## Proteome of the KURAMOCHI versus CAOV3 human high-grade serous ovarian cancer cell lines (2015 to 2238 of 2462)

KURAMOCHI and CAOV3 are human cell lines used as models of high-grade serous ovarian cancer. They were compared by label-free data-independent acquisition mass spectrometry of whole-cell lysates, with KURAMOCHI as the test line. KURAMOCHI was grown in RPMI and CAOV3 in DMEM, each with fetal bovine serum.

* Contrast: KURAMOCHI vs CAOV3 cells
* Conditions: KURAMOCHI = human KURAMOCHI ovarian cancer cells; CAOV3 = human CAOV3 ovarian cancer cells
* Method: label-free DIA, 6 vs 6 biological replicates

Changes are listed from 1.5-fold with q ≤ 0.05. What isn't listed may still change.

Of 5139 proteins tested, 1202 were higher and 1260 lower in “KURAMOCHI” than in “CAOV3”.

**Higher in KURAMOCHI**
* SLC25A22, Mitochondrial glutamate carrier 1  1.7×, 6/6 agree, q=2e-05
* WDR4, tRNA (guanine-N(7)-)-methyltransferase non-catalytic subunit WDR4  1.7×, 6/6 agree, q=0.004
* TOMM34, Mitochondrial import receptor subunit TOM34  1.7×, 6/6 agree, q=5e-09
* RNF31, E3 ubiquitin-protein ligase RNF31  1.7×, 6/6 agree, q=0.0009
* GOLPH3L, Golgi phosphoprotein 3-like  1.7×, 6/6 agree, q=0.0008
* AARSD1, Alanyl-tRNA editing protein Aarsd1  1.7×, 6/6 agree, q=0.0005
* DYNC1LI2, Cytoplasmic dynein 1 light intermediate chain 2  1.7×, 6/6 agree, q=4e-09
* UFM1, Ubiquitin-fold modifier 1  1.7×, 6/6 agree, q=0.0002
* SNF8, Vacuolar-sorting protein SNF8  1.7×, 6/6 agree, q=0.004
* S100A2, Protein S100-A2  1.7×, 6/6 agree, q=0.0001
* MYCBP2, E3 ubiquitin-protein ligase MYCBP2  1.7×, 6/6 agree, q=0.007
* MRM3, rRNA methyltransferase 3, mitochondrial  1.7×, 6/6 agree, q=0.003
* GPR107, Protein GPR107  1.7×, 6/6 agree, q=0.005
* SPART, Spartin  1.7×, 6/6 agree, q=7e-07
* SCAMP3, Secretory carrier-associated membrane protein 3  1.7×, 6/6 agree, q=1e-05
* HSPD1, 60 kDa heat shock protein, mitochondrial  1.7×, 6/6 agree, q=8e-07
* PPP1R21, Protein phosphatase 1 regulatory subunit 21  1.7×, 6/6 agree, q=0.006
* NUP153, Nuclear pore complex protein Nup153  1.7×, 6/6 agree, q=5e-07
* GRPEL1, GrpE protein homolog 1, mitochondrial  1.7×, 6/6 agree, q=0.0003
* USO1, General vesicular transport factor p115  1.7×, 6/6 agree, q=4e-08
* CUL4A, Cullin-4A  1.7×, 6/6 agree, q=0.002
* ATP2B1, Plasma membrane calcium-transporting ATPase 1  1.7×, 6/6 agree, q=1e-05
* NUP133, Nuclear pore complex protein Nup133  1.7×, 6/6 agree, q=1e-06
* CRYZ, Quinone oxidoreductase  1.7×, 6/6 agree, q=9e-08
* INPPL1, Phosphatidylinositol 3,4,5-trisphosphate 5-phosphatase 2  1.7×, 6/6 agree, q=3e-06
* INTS7, Integrator complex subunit 7  1.7×, 6/6 agree, q=0.04
* BABAM2, BRISC and BRCA1-A complex member 2  1.7×, 6/6 agree, q=0.01
* DDAH1, N(G),N(G)-dimethylarginine dimethylaminohydrolase 1  1.7×, 6/6 agree, q=5e-09
* SEC31A, Protein transport protein Sec31A  1.7×, 6/6 agree, q=1e-09
* CTNNB1, Catenin beta-1  1.7×, 6/6 agree, q=2e-07
* PCMT1, Protein-L-isoaspartate(D-aspartate) O-methyltransferase  1.6×, 6/6 agree, q=1e-07
* BAD, Bcl2-associated agonist of cell death  1.6×, 6/6 agree, q=7e-05
* ATAD3A, ATPase family AAA domain-containing protein 3A  1.6×, 6/6 agree, q=1e-05
* DOCK4, Dedicator of cytokinesis protein 4  1.6×, 6/6 agree, q=0.0002
* LEMD3, Inner nuclear membrane protein Man1  1.6×, 6/6 agree, q=0.04
* SMS, Spermine synthase  1.6×, 6/6 agree, q=4e-06
* OTULIN, Ubiquitin thioesterase otulin  1.6×, 6/6 agree, q=2e-05
* RNF214, RING finger protein 214  1.6×, 6/6 agree, q=0.0001
* TM7SF2, Delta(14)-sterol reductase TM7SF2  1.6×, 6/6 agree, q=0.0004
* BAG3, BAG family molecular chaperone regulator 3  1.6×, 6/6 agree, q=0.001
* TMEM11, Transmembrane protein 11, mitochondrial  1.6×, 6/6 agree, q=0.0002
* SH3GLB1, Endophilin-B1  1.6×, 6/6 agree, q=5e-07
* PLCG2, 1-phosphatidylinositol 4,5-bisphosphate phosphodiesterase gamma-2  1.6×, 6/6 agree, q=0.02
* TWF2, Twinfilin-2  1.6×, 6/6 agree, q=6e-07
* RSU1, Ras suppressor protein 1  1.6×, 6/6 agree, q=3e-05
* GPX1, Glutathione peroxidase 1  1.6×, 6/6 agree, q=2e-05
* UTRN, Utrophin  1.6×, 6/6 agree, q=0.0003
* TEX10, Testis-expressed protein 10  1.6×, 6/6 agree, q=8e-06
* PELP1, Proline-, glutamic acid- and leucine-rich protein 1  1.6×, 6/6 agree, q=4e-06
* NTPCR, Cancer-related nucleoside-triphosphatase  1.6×, 6/6 agree, q=4e-06
* HNRNPA0, Heterogeneous nuclear ribonucleoprotein A0  1.6×, 6/6 agree, q=1e-05
* KIF3A, Kinesin-like protein KIF3A  1.6×, 5/5 agree, q=0.003
* NEDD1, Protein NEDD1  1.6×, 6/6 agree, q=0.02
* GPAA1, GPI-anchor transamidase component GPAA1  1.6×, 6/6 agree, q=0.001
* DIABLO, Diablo IAP-binding mitochondrial protein  1.6×, 6/6 agree, q=0.0004
* ACTR2, Actin-related protein 2  1.6×, 6/6 agree, q=0.0002
* IKBKB, Inhibitor of nuclear factor kappa-B kinase subunit beta  1.6×, 6/6 agree, q=0.02
* PDXDC1, Pyridoxal-dependent decarboxylase domain-containing protein 1  1.6×, 6/6 agree, q=9e-06
* UBE2N, Ubiquitin-conjugating enzyme E2 N  1.6×, 6/6 agree, q=3e-08
* ZNF428, Zinc finger protein 428  1.6×, 6/6 agree, q=0.002
* UBAP2L, Ubiquitin-associated protein 2-like  1.6×, 6/6 agree, q=4e-05
* XPO1, Exportin-1  1.6×, 6/6 agree, q=2e-06
* IFIT3, Interferon-induced protein with tetratricopeptide repeats 3  1.6×, 6/6 agree, q=0.003
* PARP14, Protein mono-ADP-ribosyltransferase PARP14  1.6×, 6/6 agree, q=0.002
* PITPNM1, Membrane-associated phosphatidylinositol transfer protein 1  1.6×, 6/6 agree, q=0.001
* DNAJC8, DnaJ homolog subfamily C member 8  1.6×, 6/6 agree, q=0.0003
* TUBA8, Tubulin alpha-8 chain  1.6×, 6/6 agree, q=0.03
* FKBP7, Peptidyl-prolyl cis-trans isomerase FKBP7  1.6×, 6/6 agree, q=0.003
* CUL3, Cullin-3  1.6×, 6/6 agree, q=5e-07
* RALY, RNA-binding protein Raly  1.6×, 6/6 agree, q=4e-08
* MSRB2, Methionine-R-sulfoxide reductase B2, mitochondrial  1.6×, 6/6 agree, q=0.01
* COASY, Bifunctional coenzyme A synthase  1.6×, 6/6 agree, q=5e-05
* DERL2, Derlin-2  1.6×, 5/6 agree, q=0.04
* TNS3, Tensin-3  1.6×, 6/6 agree, q=0.0002
* RAB29, Ras-related protein Rab-7L1  1.6×, 6/6 agree, q=0.002
* NUP54, Nucleoporin p54  1.6×, 6/6 agree, q=3e-05
* GGCX, Vitamin K-dependent gamma-carboxylase  1.6×, 6/6 agree, q=0.001
* DPM1, Dolichol-phosphate mannosyltransferase subunit 1  1.6×, 6/6 agree, q=0.0001
* NIPSNAP1, Protein NipSnap homolog 1  1.6×, 6/6 agree, q=0.0002
* NUF2, Kinetochore protein Nuf2  1.6×, 6/6 agree, q=0.01
* SYNE2, Nesprin-2  1.6×, 6/6 agree, q=0.006
* RPS6KB2, Ribosomal protein S6 kinase beta-2  1.6×, 6/6 agree, q=0.04
* SSBP1, Single-stranded DNA-binding protein, mitochondrial  1.6×, 6/6 agree, q=6e-06
* IFIT1, Antiviral innate immune response effector IFIT1  1.6×, 6/6 agree, q=0.004
* APOO, MICOS complex subunit MIC26  1.6×, 6/6 agree, q=2e-06
* CDH2, Cadherin-2  1.6×, 6/6 agree, q=0.01
* IRGQ, Immunity-related GTPase family Q protein  1.6×, 6/6 agree, q=5e-08
* ACTR3, Actin-related protein 3  1.6×, 6/6 agree, q=1e-06
* KPNA1, Importin subunit alpha-5  1.6×, 6/6 agree, q=0.0004
* GTF2F1, General transcription factor IIF subunit 1  1.6×, 6/6 agree, q=5e-05
* PLOD3, Multifunctional procollagen lysine hydroxylase and glycosyltransferase LH3  1.6×, 6/6 agree, q=1e-08
* SMARCA4, SWI/SNF-related matrix-associated actin-dependent regulator of chromatin subfamily A member 4  1.6×, 6/6 agree, q=8e-06
* SWAP70, Switch-associated protein 70  1.6×, 5/6 agree, q=0.01
* TPR, Nucleoprotein TPR  1.6×, 6/6 agree, q=2e-08
* ARPC3, Actin-related protein 2/3 complex subunit 3  1.6×, 6/6 agree, q=0.0002
* EPRS1, Bifunctional glutamate/proline--tRNA ligase  1.6×, 6/6 agree, q=7e-09
* VKORC1, Vitamin K epoxide reductase complex subunit 1  1.6×, 6/6 agree, q=0.02
* PIGS, GPI-anchor transamidase component PIGS  1.6×, 6/6 agree, q=0.0002
* VAMP2, Vesicle-associated membrane protein 2  1.6×, 6/6 agree, q=0.01
* CORO1C, Coronin-1C  1.6×, 6/6 agree, q=7e-07
* FBXL18, F-box/LRR-repeat protein 18  1.6×, 6/6 agree, q=0.0008
* GNAI2, Guanine nucleotide-binding protein G(i) subunit alpha-2  1.6×, 6/6 agree, q=6e-07
* FOXRED1, FAD-dependent oxidoreductase domain-containing protein 1  1.6×, 6/6 agree, q=0.01
* LRRC8D, Volume-regulated anion channel subunit LRRC8D  1.6×, 6/6 agree, q=0.03
* ARID1B, AT-rich interactive domain-containing protein 1B  1.6×, 6/6 agree, q=0.02
* RAB24, Ras-related protein Rab-24  1.6×, 6/6 agree, q=0.02
* CD109, CD109 antigen  1.6×, 6/6 agree, q=1e-06
* OSTC, Oligosaccharyltransferase complex subunit OSTC  1.6×, 6/6 agree, q=0.03
* ADNP, Activity-dependent neuroprotector homeobox protein  1.6×, 6/6 agree, q=2e-05
* SH3GLB2, Endophilin-B2  1.6×, 6/6 agree, q=4e-05
* MTAP, S-methyl-5'-thioadenosine phosphorylase  1.6×, 6/6 agree, q=0.0001
* CCS, Copper chaperone for superoxide dismutase  1.6×, 6/6 agree, q=6e-05

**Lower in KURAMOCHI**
* TMEM147, BOS complex subunit TMEM147  1.7×, 5/6 agree, q=0.04
* VPS13C, Intermembrane lipid transfer protein VPS13C  1.7×, 6/6 agree, q=9e-06
* ATP6V1E1, V-type proton ATPase subunit E 1  1.7×, 6/6 agree, q=0.0002
* PPM1F, Protein phosphatase 1F  1.7×, 6/6 agree, q=0.0001
* WBP11, WW domain-binding protein 11  1.7×, 6/6 agree, q=9e-05
* ANKRD17/ANKHD1, Ankyrin repeat domain-containing protein 17  1.7×, 6/6 agree, q=4e-06
* TBCC, Tubulin-specific chaperone C  1.7×, 6/6 agree, q=3e-06
* BCKDHB, 2-oxoisovalerate dehydrogenase subunit beta, mitochondrial  1.7×, 6/6 agree, q=3e-06
* AIG1, Androgen-induced gene 1 protein  1.7×, 6/6 agree, q=1e-05
* STAM, Signal transducing adapter molecule 1  1.7×, 6/6 agree, q=6e-06
* PHB1, Prohibitin 1  1.7×, 6/6 agree, q=1e-08
* ARPC5L, Actin-related protein 2/3 complex subunit 5-like protein  1.7×, 6/6 agree, q=4e-08
* FECH, Ferrochelatase, mitochondrial  1.7×, 4/5 agree, q=0.02
* WDR6, tRNA (34-2'-O)-methyltransferase regulator WDR6  1.7×, 5/6 agree, q=0.001
* MRI1, Methylthioribose-1-phosphate isomerase  1.7×, 6/6 agree, q=0.002
* RAB10, Ras-related protein Rab-10  1.7×, 6/6 agree, q=1e-06
* BUB3, Mitotic checkpoint protein BUB3  1.7×, 6/6 agree, q=3e-09
* LMNB1, Lamin-B1  1.7×, 6/6 agree, q=5e-08
* ARFGAP2, ADP-ribosylation factor GTPase-activating protein 2  1.7×, 6/6 agree, q=2e-07
* ERLIN1, Erlin-1  1.7×, 6/6 agree, q=0.005
* NUFIP2, FMR1-interacting protein NUFIP2  1.7×, 6/6 agree, q=0.0002
* PHB2, Prohibitin-2  1.7×, 6/6 agree, q=3e-09
* LAD1, Ladinin-1  1.7×, 6/6 agree, q=0.006
* RAB18, Ras-related protein Rab-18  1.7×, 6/6 agree, q=2e-07
* KNTC1, Kinetochore-associated protein 1  1.7×, 6/6 agree, q=0.05
* WAPL, Wings apart-like protein homolog  1.7×, 6/6 agree, q=0.0007
* FAM98B, Protein FAM98B  1.7×, 6/6 agree, q=3e-05
* NUP50, Nuclear pore complex protein Nup50  1.7×, 6/6 agree, q=5e-06
* LMF2, Lipase maturation factor 2  1.7×, 6/6 agree, q=0.0002
* TM9SF2, Transmembrane 9 superfamily member 2  1.7×, 6/6 agree, q=6e-05
* ATAT1, Alpha-tubulin N-acetyltransferase 1  1.7×, 6/6 agree, q=0.02
* DCPS, m7GpppX diphosphatase  1.7×, 6/6 agree, q=0.0001
* CTBP2, C-terminal-binding protein 2  1.7×, 6/6 agree, q=4e-07
* NDUFA12, NADH dehydrogenase [ubiquinone] 1 alpha subcomplex subunit 12  1.7×, 6/6 agree, q=6e-05
* C4A/C4B, Complement C4-A  1.7×, 6/6 agree, q=0.0005
* CCDC47, PAT complex subunit CCDC47  1.7×, 6/6 agree, q=1e-05
* ARHGDIA, Rho GDP-dissociation inhibitor 1  1.7×, 6/6 agree, q=0.002
* COIL, Coilin  1.7×, 5/6 agree, q=0.01
* UXS1, UDP-glucuronic acid decarboxylase 1  1.7×, 5/5 agree, q=0.004
* FAF2, FAS-associated factor 2  1.7×, 6/6 agree, q=3e-07
* EXD2, Exonuclease 3'-5' domain-containing protein 2  1.7×, 5/5 agree, q=0.02
* STXBP2, Syntaxin-binding protein 2  1.7×, 6/6 agree, q=2e-06
* PPP1R10, Serine/threonine-protein phosphatase 1 regulatory subunit 10  1.7×, 6/6 agree, q=0.0006
* SNRNP27, U4/U6.U5 small nuclear ribonucleoprotein 27 kDa protein  1.7×, 6/6 agree, q=0.002
* PPM1G, Protein phosphatase 1G  1.7×, 6/6 agree, q=1e-05
* STAMBP, STAM-binding protein  1.7×, 6/6 agree, q=4e-05
* CASP2, Caspase-2  1.7×, 4/4 agree, q=0.004
* MYOF, Myoferlin  1.7×, 6/6 agree, q=7e-09
* HEATR1, HEAT repeat-containing protein 1  1.7×, 6/6 agree, q=2e-07
* PPIL3, Peptidyl-prolyl cis-trans isomerase-like 3  1.7×, 6/6 agree, q=0.0004
* CARM1, Histone-arginine methyltransferase CARM1  1.7×, 6/6 agree, q=8e-07
* EMC3, ER membrane protein complex subunit 3  1.7×, 6/6 agree, q=3e-05
* CCAR1, Cell division cycle and apoptosis regulator protein 1  1.7×, 6/6 agree, q=6e-07
* MCU, Calcium uniporter protein, mitochondrial  1.7×, 6/6 agree, q=0.005
* HNRNPAB, Heterogeneous nuclear ribonucleoprotein A/B  1.7×, 6/6 agree, q=0.002
* NUDCD3, NudC domain-containing protein 3  1.7×, 6/6 agree, q=0.002
* TACO1, Translational activator of cytochrome c oxidase 1  1.7×, 6/6 agree, q=1e-05
* KPNB1, Importin subunit beta-1  1.7×, 6/6 agree, q=5e-08
* EGLN1, Egl nine homolog 1  1.7×, 6/6 agree, q=0.0006
* WDR55, WD repeat-containing protein 55  1.7×, 5/5 agree, q=0.04
* UTP3, Something about silencing protein 10  1.7×, 6/6 agree, q=0.005
* ARMC8, Armadillo repeat-containing protein 8  1.7×, 6/6 agree, q=1e-05
* SPECC1L, Cytospin-A  1.7×, 6/6 agree, q=1e-05
* TBC1D10A, TBC1 domain family member 10A  1.7×, 5/6 agree, q=0.05
* MIF, Macrophage migration inhibitory factor  1.7×, 6/6 agree, q=1e-06
* YES1, Tyrosine-protein kinase Yes  1.7×, 5/5 agree, q=0.001
* YBX1, Y-box-binding protein 1  1.6×, 6/6 agree, q=9e-06
* UBE2Z, Ubiquitin-conjugating enzyme E2 Z  1.6×, 6/6 agree, q=7e-05
* CCDC43, Coiled-coil domain-containing protein 43  1.6×, 6/6 agree, q=0.01
* ARIH1, E3 ubiquitin-protein ligase ARIH1  1.6×, 6/6 agree, q=0.0002
* PPIA, Peptidyl-prolyl cis-trans isomerase A  1.6×, 6/6 agree, q=1e-07
* ATXN2L, Ataxin-2-like protein  1.6×, 6/6 agree, q=1e-06
* SLK, STE20-like serine/threonine-protein kinase  1.6×, 6/6 agree, q=7e-05
* NDUFC2, NADH dehydrogenase [ubiquinone] 1 subunit C2  1.6×, 6/6 agree, q=0.02
* MTMR14, Phosphatidylinositol-3,5-bisphosphate 3-phosphatase MTMR14  1.6×, 2/2 agree, q=0.03
* NOP9, Nucleolar protein 9  1.6×, 6/6 agree, q=0.0004
* MLEC, Malectin  1.6×, 6/6 agree, q=5e-07
* CIAO1, Probable cytosolic iron-sulfur protein assembly protein CIAO1  1.6×, 6/6 agree, q=6e-05
* RNASEH2B, Ribonuclease H2 subunit B  1.6×, 6/6 agree, q=0.02
* VMP1, Vacuole membrane protein 1  1.6×, 5/5 agree, q=0.01
* IMP4, U3 small nucleolar ribonucleoprotein protein IMP4  1.6×, 4/5 agree, q=0.04
* YIPF5, Protein YIPF5  1.6×, 6/6 agree, q=0.005
* MRPL10, Large ribosomal subunit protein uL10m  1.6×, 6/6 agree, q=0.0003
* HMCES, Abasic site processing protein HMCES  1.6×, 4/5 agree, q=0.03
* AKAP8, A-kinase anchor protein 8  1.6×, 5/5 agree, q=0.02
* RAP2A/RAP2B/RAP2C, Ras-related protein Rap-2a  1.6×, 6/6 agree, q=5e-05
* H1-10, Histone H1.10  1.6×, 6/6 agree, q=0.0001
* NIFK, MKI67 FHA domain-interacting nucleolar phosphoprotein  1.6×, 6/6 agree, q=6e-05
* PPP2R5D, Serine/threonine-protein phosphatase 2A 56 kDa regulatory subunit delta isoform  1.6×, 6/6 agree, q=1e-06
* MCM6, DNA replication licensing factor MCM6  1.6×, 6/6 agree, q=2e-08
* MAP3K7, Mitogen-activated protein kinase kinase kinase 7  1.6×, 5/6 agree, q=0.02
* MMS19, MMS19 nucleotide excision repair protein homolog  1.6×, 6/6 agree, q=3e-05
* ARAF, Serine/threonine-protein kinase A-Raf  1.6×, 6/6 agree, q=0.0002
* GUSB, Beta-glucuronidase  1.6×, 6/6 agree, q=9e-06
* RAB11A/RAB11B, Ras-related protein Rab-11A  1.6×, 6/6 agree, q=2e-08
* TXLNG, Gamma-taxilin  1.6×, 6/6 agree, q=0.0004
* HMGCS1, Hydroxymethylglutaryl-CoA synthase, cytoplasmic  1.6×, 6/6 agree, q=2e-06
* TFAM, Transcription factor A, mitochondrial  1.6×, 6/6 agree, q=3e-06
* HINT1, Adenosine 5'-monophosphoramidase HINT1  1.6×, 6/6 agree, q=7e-05
* KDSR, 3-ketodihydrosphingosine reductase  1.6×, 5/6 agree, q=0.01
* MRRF, Ribosome-recycling factor, mitochondrial  1.6×, 6/6 agree, q=0.04
* FTSJ1, tRNA (cytidine(32)/guanosine(34)-2'-O)-methyltransferase  1.6×, 5/5 agree, q=0.0006
* CTSB, Cathepsin B  1.6×, 6/6 agree, q=0.0003
* GDI1, Rab GDP dissociation inhibitor alpha  1.6×, 6/6 agree, q=3e-05
* PRDX3, Thioredoxin-dependent peroxide reductase, mitochondrial  1.6×, 6/6 agree, q=2e-10
* RTKN, Rhotekin  1.6×, 4/4 agree, q=0.01
* MCM7, DNA replication licensing factor MCM7  1.6×, 6/6 agree, q=2e-08
* EMC1, ER membrane protein complex subunit 1  1.6×, 6/6 agree, q=2e-06
* MMP14, Matrix metalloproteinase-14  1.6×, 6/6 agree, q=0.0006
* TBRG4, FAST kinase domain-containing protein 4  1.6×, 6/6 agree, q=4e-05
* CAT, Catalase  1.6×, 6/6 agree, q=1e-05
* DNAJB11, DnaJ homolog subfamily B member 11  1.6×, 6/6 agree, q=1e-05